ABHD17B, Alpha/beta hydrolase domain-containing protein 17B, Homo sapiens

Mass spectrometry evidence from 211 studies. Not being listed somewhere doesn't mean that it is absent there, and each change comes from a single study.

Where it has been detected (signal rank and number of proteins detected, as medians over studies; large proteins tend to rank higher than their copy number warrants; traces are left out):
  DU145 cells | no. 1700 of 6000 (1 study)
  organotypic epidermis | no. 2000 of 6700 (1 study)
  white matter | no. 1800 of 4700 (2 studies)
  cerebral cortex | no. 2200 of 6200 (2 studies, 1700 to 2700)
  UPMM3 cells | no. 1800 of 3200 (1 study)
  OCI-AML2 cells | no. 1700 of 2700 (1 study)
  peripheral blood AML blasts | no. 2600 of 5500 (1 study)
  MOLT-16 cells | no. 2000 of 3400 (1 study)
  valve interstitial cells | no. 3000 of 7600 (1 study)
  frontal cortex | no. 2200 of 4100 (1 study)
  blood | no. 2000 of 3400 (1 study)
  pheochromocytoma cells | no. 2100 of 3600 (1 study)
  melanoma | no. 3000 of 7300 (1 study)
  skin | no. 2100 of 3400 (1 study)
  UPMM2 cells | no. 1900 of 3000 (1 study)
  LM3 cells | no. 2600 of 5300 (1 study)
  differentiated neural progenitor cells | no. 2800 of 5900 (1 study)
  sperm | no. 2600 of 5000 (3 studies, 2300 to 3200)
  blood neutrophils | no. 2400 of 4200 (4 studies, 1400 to 3300)
  AML blasts | no. 2600 of 5000 (1 study)
  92-1 cells | no. 2000 of 2900 (1 study)
  HCCLM3 cells | no. 2900 of 5800 (1 study)
  Jurkat cells | no. 3200 of 6700 (10 studies, middle half 2700 to 4000)
  retinal pigment epithelium | no. 3300 of 7100 (1 study)
  iPSC-derived macrophages | no. 3700 of 9100 (1 study)
  keratinocytes | no. 2600 of 4300 (1 study)
  cultured adipocytes | no. 3100 of 6000 (1 study)
  entorhinal cortex | no. 2800 of 4800 (1 study)
  fibroblasts | no. 3600 of 7600 (1 study)
  prefrontal cortex | no. 3800 of 8500 (1 study)
  LOUCY cells | no. 2500 of 3600 (1 study)
  hippocampus | no. 3000 of 5300 (1 study)
  HepG2 cells | no. 3100 of 5600 (3 studies, 3000 to 3800)
  TEX cells | no. 3400 of 6800 (1 study)
  trophectoderm-like cells | no. 4100 of 8600 (1 study)
  MOLT-4 cells | no. 3300 of 5600 (2 studies, 2900 to 3700)
  pluripotent stem cells | no. 3400 of 5600 (1 study)
  CA1 region of hippocampus | no. 3300 of 5300 (1 study)
  HAP1 cells | no. 3800 of 7100 (4 studies, 2800 to 5800)
  perirhinal cortex | no. 3200 of 4900 (1 study)
  iPSC-derived dopaminergic neurons | no. 4300 of 8800 (1 study)
  D283 Med cells | no. 4500 of 9600 (1 study)
  AML cells | no. 3700 of 6300 (2 studies, 3600 to 3700)
  SCaBER cells | no. 3400 of 5400 (1 study)
  HL-60 cells | no. 3500 of 5700 (3 studies, 3300 to 3700)
  PC-3 cells | no. 4000 of 7500 (3 studies, 3100 to 6100)
  leukemic stem/progenitor cells | no. 4100 of 7800 (1 study)
  SaOS-2 cells | no. 3900 of 7000 (1 study)
  pancreatic cancer cells | no. 3900 of 7000 (2 studies, 2700 to 5100)
  Huh7 cells | no. 4300 of 8200 (5 studies, 3300 to 5600)
  NALM-6 cells | no. 4300 of 8100 (1 study)
  Kasumi-1 cells | no. 3700 of 5900 (1 study)
  induced hepatocytes | no. 3700 of 5900 (1 study)
  peripheral blood leukemia cells | no. 3600 of 5600 (3 studies, 2700 to 3700)
  induced pluripotent stem cells | no. 4200 of 7800 (9 studies, middle half 3300 to 5000)
  MV4-11 cells | no. 4000 of 7000 (4 studies, 3100 to 4900)
  MDA-MB-468 cells | no. 5000 of 11000 (1 study)
  iPSC-derived cardiomyocytes | no. 4500 of 8600 (2 studies, 3700 to 5200)
  HPAC cells | no. 3800 of 6100 (1 study)
  glioma stem cells | no. 4100 of 7000 (1 study)
  OV231 cells | no. 4200 of 7200 (1 study)
  PEO1 cells | no. 3900 of 6300 (1 study)
  LS174T cells | no. 3800 of 6000 (1 study)
  Ewing sarcoma cells | no. 4300 of 7300 (1 study)
  proximal tubular epithelial cells | no. 4000 of 6400 (1 study)
  intestinal organoid monolayers | no. 4000 of 6300 (1 study)
  HEK293T cells | no. 4300 of 7400 (5 studies, 2900 to 6600)
  iPSC-derived cardiac cells | no. 4200 of 6800 (1 study)
  fibroblasts (Homo sapiens with Human betaherpesvirus 5) | no. 4200 of 6900 (1 study)
  temporal cortex | no. 3700 of 5300 (1 study)
  COR-L24 cells | no. 4700 of 8500 (1 study)
  Ramos cells | no. 4200 of 6700 (2 studies, 4000 to 4400)
  CD4+ T cells | no. 4500 of 7700 (1 study)
  GP2d cells | no. 4100 of 6200 (1 study)
  HEK293 cells | no. 4700 of 8100 (7 studies, 2600 to 6900)
  microglia | no. 4400 of 7200 (1 study)
  embryoid bodies | no. 4400 of 7200 (1 study)
  intestinal organoid monolayers (Homo sapiens with microbial community) | no. 4100 of 6300 (1 study)
  MelJuSo cells | no. 4300 of 6700 (1 study)
  OCI-AML3 cells | no. 4100 of 6000 (1 study)
  iPSC-derived retinal pigment epithelium | no. 4600 of 7600 (1 study)
  skin organoid epidermis | no. 4400 of 7100 (1 study)
  NCI-H1568 cells | no. 4500 of 7200 (1 study)
  SK-MEL-28 cells | no. 5500 of 11000 (1 study)
  embryonic stem cells | no. 4800 of 8100 (4 studies, 4000 to 5600)
  OCI-AML5 cells | no. 4100 of 5900 (1 study)
  A375 cells | no. 4400 of 6900 (4 studies, 3400 to 5500)
  IMR-90 cells | no. 4900 of 8500 (1 study)
  iPSC-derived neurons | no. 4800 of 8200 (2 studies, 4000 to 5600)
  A549 cells | no. 4700 of 7700 (4 studies, 3100 to 5600)
  mesenchymal stem cells | no. 4600 of 7500 (1 study)
  KYSE-270 cells | no. 4900 of 8300 (1 study)
  K029A cells | no. 4400 of 6600 (1 study)
  PSN1 cells | no. 5100 of 8900 (1 study)
  cortical organoids | no. 4200 of 6100 (1 study)
  BT-549 cells | no. 4600 of 7000 (1 study)
  THP-1 cells | no. 4600 of 7100 (1 study)
  SW480 cells | no. 5000 of 8200 (4 studies, 4300 to 5900)
  Merkel cell carcinoma xenograft tumor (Homo sapiens with Mus musculus) | no. 5700 of 11000 (1 study)
  OVCAR-8 cells | no. 4500 of 6600 (1 study)
  liver endothelial cells | no. 5100 of 8400 (1 study)
  Huh7 cells (Homo sapiens with MERS coronavirus) | no. 4600 of 6900 (1 study)
  jejunal mucosa | no. 4500 of 6400 (1 study)
  iPSC-derived neuronal cells | no. 4900 of 7600 (1 study)
  SW620 cells | no. 5000 of 7900 (1 study)
  RKO cells | no. 4800 of 7100 (2 studies, 4700 to 4800)
  liver sinusoidal endothelial cells | no. 4700 of 6800 (1 study)
  1321N1 cells | no. 6000 of 11000 (1 study)
  HUVEC | no. 5300 of 8500 (1 study)
  NCI-H660 cells | no. 5600 of 9500 (1 study)
  MIA PaCa-2 cells | no. 5400 of 8600 (1 study)
  U2OS cells | no. 5300 of 8300 (2 studies, 5200 to 5500)
  kidney endothelial cells | no. 5400 of 8500 (1 study)
  cardiac endothelial cells | no. 5400 of 8400 (1 study)
  lung endothelial cells | no. 5400 of 8500 (1 study)
  OPM-2 cells | no. 5300 of 8100 (1 study)
  OVCAR-3 cells | no. 5100 of 7300 (1 study)
  mobilized peripheral blood CD34+ cells | no. 5600 of 8300 (1 study)
  PANC-1 cells | no. 5600 of 8400 (1 study)
  iPSC-derived neural cells | no. 5600 of 8300 (1 study)
  HCT116 cells | no. 5700 of 8700 (4 studies, 4500 to 6400)
  blood outgrowth endothelial cells | no. 5600 of 8300 (1 study)
  SH-SY5Y cells | no. 6000 of 9400 (2 studies, 5900 to 6000)
  aortic endothelial cells | no. 5800 of 8600 (1 study)
  LP-1 cells | no. 5600 of 8100 (1 study)
  colorectal tumor | no. 6300 of 10000 (1 study)
  endothelial colony forming cells | no. 5700 of 8300 (1 study)
  cultured cancer cells | no. 5800 of 8300 (1 study)
  K562 cells | no. 5700 of 8100 (1 study)
  brain endothelial cells | no. 5800 of 8500 (1 study)
  SW1463 cells | no. 5900 of 8600 (1 study)
  Flp-In T-REx 293 cells | no. 5800 of 8300 (1 study)
  HT-1080 cells | no. 6000 of 8900 (1 study)
  lung | no. 6000 of 8800 (1 study)
  T-REx-293 cells | no. 6100 of 8900 (1 study)
  prostate cancer cells | no. 6500 of 9600 (1 study)
  LS180 cells | no. 6900 of 11000 (1 study)

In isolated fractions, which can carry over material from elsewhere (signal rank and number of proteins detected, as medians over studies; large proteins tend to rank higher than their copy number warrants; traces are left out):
  NB-EBC1 cells, plasma membrane | no. 370 of 5000 (1 study)
  NGP cells, plasma membrane | no. 410 of 5500 (1 study)
  HEK293T cells, lysosomes | no. 470 of 2600 (1 study)
  NBL-S cells, plasma membrane | no. 750 of 4800 (1 study)
  SK-N-AS cells, plasma membrane | no. 810 of 4400 (1 study)
  HEK293T cells, extracellular vesicles | no. 720 of 2500 (1 study)
  SH-SY5Y cells, plasma membrane | no. 990 of 4600 (1 study)
  Kelly cells, plasma membrane | no. 850 of 3400 (1 study)
  SK-N-BE(2)-C cells, plasma membrane | no. 1000 of 4900 (1 study)
  neuroblastoma xenograft, plasma membrane | no. 1000 of 4300 (1 study)
  NLF cells, plasma membrane | no. 1000 of 4300 (1 study)
  IMR-5 cells, plasma membrane | no. 1200 of 4500 (1 study)
  A549 cells, late endosomes (Homo sapiens with Influenza A virus) | no. 1500 of 7200 (1 study)
  metastatic melanoma tissue, extracellular vesicles | no. 1800 of 6000 (1 study)

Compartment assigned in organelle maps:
  plasma membrane | MRC-5 cells, HEK293 cells, iNeurons, A549 cells
  Golgi apparatus, including endosome and lysosome | HCC827 cells, MCF7 cells, U251 cells

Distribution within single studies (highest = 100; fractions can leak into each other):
  BT-549 cells 100, HCC1187 cells 63, HCC1937 cells 57, SK-BR-3 cells 56, down to LCC2 cells 46
  BT-549 cells 100, MDA-MB-231 cells 63, MDA-MB-468 cells 58, HCC1599 cells 55, down to MDA-MB-453 cells 41
  ALL-PO cells 100, MOLT-13 cells 92, COG-LL-355h cells 92, COG-LL-317 cells 88, down to NALM-16 cells 27
  induced pluripotent stem cells 100, HUVEC 23, iPSC-derived endothelial cells 21
  Jurkat cells 100, CAL-33 cells 32, HEK293T cells 28, SK-N-AS cells 22
  Jurkat cells 100, GAMG cells 11, HepG2 cells 9, RKO cells 8, down to HEK293 cells 5

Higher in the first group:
  DZNep vs vehicle, SARS-CoV infected [human A549-ACE2 cells]: 1.6x (n=4)
  3D culture vs 2D adherent culture, control shGFP cells [human A673 Ewing sarcoma cells]: 1.4x (n=3)
  doxycycline-induced EWSR1-FLI1 knockdown vs untreated [human CHLA-10 Ewing sarcoma cells with doxycycline-inducible EWSR1-FLI1 shRNA]: 2.7x (n=3)
  cortical organoids (BrainPhys medium) vs undifferentiated iPSCs [10-week cortical organoids differentiated from human induced pluripotent stem cells vs human induced pluripotent stem cells (UCLiOO017-A-1 line)]: 2x (n=3)
  Torin plus ATR inhibitor vs Torin alone [cultured human cells (FamB set)]: 1.6x (n=4)
  doxycycline-induced EWSR1-ERG knockdown vs untreated [human EW-3 Ewing sarcoma cells with doxycycline-inducible EWSR1-ERG shRNA]: 1.8x (n=3)
  chloroquine vs untreated [human Hap1 cells]: 1.8x (n=2)
  chloroquine vs untreated, both DDI2 knockout [human Hap1 cells]: 1.8x (n=2)
  gefitinib-resistant HCC827/GR vs parental HCC827 [human HCC827 lung adenocarcinoma cells]: 2.2x (n=3)
  hypoxia (1% O2, 1 week) vs normoxia (21% O2) [human HEK293 wild-type cells]: 1.7x (n=3)
  elesclomol with CuCl2 vs vehicle (DMSO) [human HT-1080 fibrosarcoma cells]: 1.4x (n=3)
  iPSC 201B7 vs parental dermal fibroblasts [human induced pluripotent stem cells 201B7 vs human dermal fibroblasts HDF1388 in culture]: 1.5x (n=3)
  MYLIP knockdown vs non-targeting control [lysosomes isolated by Lyso-IP from human K562 CRISPRi cells (total lysosomal extract)]: 1.8x (n=3)
  hepatocellular carcinoma vs intrahepatic cholangiocarcinoma on normal liver [fresh-frozen tumour tissue from patients with liver or bile duct cancers]: 2.8x (n=6)
  10 nM R1881 vs ethanol vehicle [human LNCaP cells grown in charcoal-stripped serum medium]: 2.7x (n=3)
  CL1-5 cell line vs CL1-0 cell line [membrane proteins from human lung adenocarcinoma cell lines]: 1.6x (n=3)
  palbociclib (7 days) vs DMSO, in serum-containing medium [human MDA-MB-231 breast cancer cells]: 1.3x (n=2)
  RMC-7977 (168 h) vs DMSO [human PANC-1 pancreatic cancer cells]: 2.4x (n=3)
  differentiated vs undifferentiated, wild type [human SH-SY5Y neuroblastoma cells]: 5.2x (n=3)
  differentiation for 10 days vs undifferentiated, wild type [human SH-SY5Y neuroblastoma cells]: 1.7x (n=3)
  abrocitinib 4 weeks vs before treatment, lesional skin [skin tape strips from adults with moderate-to-severe atopic dermatitis, abrocitinib arm]: 1.7x (n=11)
  VZV infection (48 h) vs uninfected [human SK-N-BE2 neuroblastoma cells]: 1.6x (n=12)
  MZ1-resistant vs parental [human SUM159 breast cancer cells]: quantified only in MZ1-resistant (n=4)
  MVA infection (12 h) vs mock-infected (12 h) [PMA-differentiated human THP-1 macrophages]: 1.5x (n=2)
  MVA infection with cytosine arabinoside (12 h) vs mock-infected (12 h) [PMA-differentiated human THP-1 macrophages]: 1.3x (n=2)
  TBXT-inhibiting DARPin D4 vs control DARPin E3_5, both with IGFBP3 knockout [human UM-Chor1 chordoma cells expressing Cas9]: 1.5x (n=3)
  reconditioning with whole blood vs decellularized [tissue-engineered human veins]: 1.8x (n=15)
  TA shRNA knockdown vs no knockdown, both with doxycycline for 9 days [human WaGa Merkel cell carcinoma cells]: 1.7x (n=3)
  TA shRNA knockdown vs wild type (10 days) [human WaGa Merkel cell carcinoma cells]: 2.2x (n=3)

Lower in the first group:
  vemurafenib (24 h) vs untreated [human A375 melanoma cells]: 1.7x (n=3)
  EBV infection (4 days) vs uninfected [primary B cells isolated from human peripheral blood and cultured]: 1.9x (n=3)
  EBV infection (7 days) vs uninfected [primary B cells isolated from human peripheral blood and cultured]: 2.3x (n=3)
  EBV infection (14 days) vs uninfected [primary B cells isolated from human peripheral blood and cultured]: 2.3x (n=3)
  SARS-CoV-2 infection (24 h) vs mock [human Calu-3 cells]: 1.3x (n=3)
  embryoid body differentiation vs undifferentiated stem cells [embryoid bodies differentiated from human H9 embryonic stem cells vs human H9 embryonic stem cells]: 1.5x (n=3)
  embryoid body differentiation vs undifferentiated stem cells [embryoid bodies differentiated from human HS980 embryonic stem cells vs human HS980 embryonic stem cells]: 1.7x (n=3)
  Q-VD-OPh vs DMSO vehicle [normal human epidermal keratinocytes cultured from neonatal foreskin]: 4.2x (n=3)
  TSPAN2 overexpression vs CD63 overexpression [extracellular vesicles from human HEK-293T cells]: 1.5x (n=3)
  MARCHF6 knockout vs non-targeting control [human HEK293T cells]: 1.4x (n=3)
  induced hepatocytes vs iPSCs, both control [induced hepatocytes differentiated from human iPSCs in culture vs human induced pluripotent stem cells]: 1.9x (n=5)
  day 2 vs day 0 of neuronal differentiation [H9 human embryonic stem cells differentiating into induced neurons by NGN2 induction]: 1.7x (n=2)
  day 4 vs day 0 of neuronal differentiation [H9 human embryonic stem cells differentiating into induced neurons by NGN2 induction]: 1.9x (n=2)
  day 6 vs day 0 of neuronal differentiation [H9 human embryonic stem cells differentiating into induced neurons by NGN2 induction]: 2x (n=2)
  day 8 vs day 0 of neuronal differentiation [H9 human embryonic stem cells differentiating into induced neurons by NGN2 induction]: 2.1x (n=2); this study has 2 more such comparisons
  iPSC-derived endothelial cells (day 21) vs undifferentiated iPSCs [human iPSC-derived endothelial cells vs human induced pluripotent stem cells]: 4.7x (n=3)
  day 4 of differentiation vs day 0 iPSCs [human Ff-I01 iPSCs differentiated into hepatocyte-like cells in 2D culture]: 2.1x (n=2)
  erdafitinib-resistant vs parental [human JMSU1 bladder cancer cells]: 1.6x (n=3)
  chronic BRAF-inhibitor resistant vs parental, both DMSO-treated [human K029A melanoma cells]: 1.4x (n=3)
  LNCaP prostate cancer cells vs benign RWPE-1 cells, both in MEM [human LNCaP prostate cancer cells vs human RWPE-1 benign prostate epithelial cells]: 1.8x (n=3)
  tamoxifen-resistant (TAMR) vs parental, both serum-starved and unstimulated [human MCF7 breast cancer cells]: 2.3x (n=3)
  M1 polarization (LPS + IFN-gamma) vs M2 polarization (IL-4 + IL-13) [in vitro polarized macrophages derived from blood monocytes of healthy donors]: 2.3x (n=3)
  PC3 prostate cancer cells vs benign RWPE-1 cells, both in MEM [human PC3 prostate cancer cells vs human RWPE-1 benign prostate epithelial cells]: 2.3x (n=3)
  48 h after enzymatic dissociation vs undissociated monolayer [human induced pluripotent stem cell-derived retinal pigment epithelium monolayers]: 1.5x (n=3)
  CDS2 knockout vs control sgRNA [human SK-MEL-2 melanoma cells]: 1.6x (n=4)
  SW620 vs SW480 cells [human SW620 colorectal adenocarcinoma cells vs human SW480 colorectal adenocarcinoma cells]: 1.3x (n=3)
  MS chronic inactive lesion vs control white matter [laser-microdissected formalin-fixed post-mortem human brain tissue]: quantified only in control white matter (n=3)

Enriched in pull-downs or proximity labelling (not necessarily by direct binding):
  TMEM192-3xHA vs TMEM192-2xFLAG IP, in parental cells [lysosome immunoprecipitations from human 293T cells expressing tagged TMEM192]: quantified only in PAR HA LysoIP (n=4)
  ZDHHC7(L57G) vs wild-type ZDHHC7, both labelled with 20-Bz probe [probe-labelled, click-enriched proteins from human HEK293T cells overexpressing ZDHHC7]: 2.2x (n=4)
  with hydroxylamine vs without hydroxylamine [acyl-biotin exchange pull-downs from human HEK293T cells]: quantified only in with hydroxylamine (n=2)
  alk-16 labelling vs DMSO, both hydroxylamine eluted [click chemistry streptavidin pull-downs (hydroxylamine eluted) from human HEK293T cells]: quantified only in alk-16 (n=3)
  lysosomal APEX2 (LAMP1) vs cytosolic APEX2 (NES) [streptavidin pull-downs of APEX2-biotinylated proteins from human HEK293T cells]: 15x (n=3)
  late endosome/lysosome APEX2 (LAMTOR1) vs cytosolic APEX2 (NES) [streptavidin pull-downs of APEX2-biotinylated proteins from human HEK293T cells]: 14x (n=3)
  GFP-TSPN6 pull-down vs GFP alone [anti-GFP pull-downs from human MCF-7 cells overexpressing GFP-tagged proteins vs anti-GFP pull-downs from human MCF-7 cells overexpressing GFP]: quantified only in GFP-TSPN6 (n=4)

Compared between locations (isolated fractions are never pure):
  late vs early endosomes, infected without amphotericin B [Homo sapiens A549 cells]: 2.7x higher (n=3)
  isolated cerebral vessels vs bulk cortical tissue [cortical brain tissue of healthy adult humans]: 2.6x lower (n=4)
  HT-29 cells vs iPSCs [Homo sapiens]: 1.9x lower (n=3)
  HUVECs vs iPSCs [Homo sapiens]: 3.9x lower (n=3)
  hiPS cells vs HEK293 cells, both carrying inducible KRAB-dCas9 [Homo sapiens]: 8.9x higher (n=3)
  100,000 g pellet vs 10,000 g pellet [extracellular vesicles from conditioned medium of human Jurkat cells]: 1.9x higher (n=3)
  RKO cells vs iPSCs [Homo sapiens]: 1.7x lower (n=3)